## Phosphoglycerate mutase (CHLRE_06g293150v5) in Chlamydomonas reinhardtii

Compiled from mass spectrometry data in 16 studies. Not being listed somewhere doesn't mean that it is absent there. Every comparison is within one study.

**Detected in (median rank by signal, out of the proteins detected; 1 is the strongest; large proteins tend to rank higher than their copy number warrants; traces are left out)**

- cultured cells  no. 600 of 2400 (14 studies, middle half 430 to 750)

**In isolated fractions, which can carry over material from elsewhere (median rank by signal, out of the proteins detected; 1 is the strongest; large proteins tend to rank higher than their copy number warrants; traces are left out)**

- cultured cells, thylakoids  no. 510 of 2200 (1 study)
- cultured cells, membranes  no. 460 of 1800 (1 study)

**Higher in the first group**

- very low CO2 (24 h) vs high CO2, in wild type — Chlamydomonas reinhardtii CC-4349 cells grown photoautotrophically — 1.5-fold (n=6)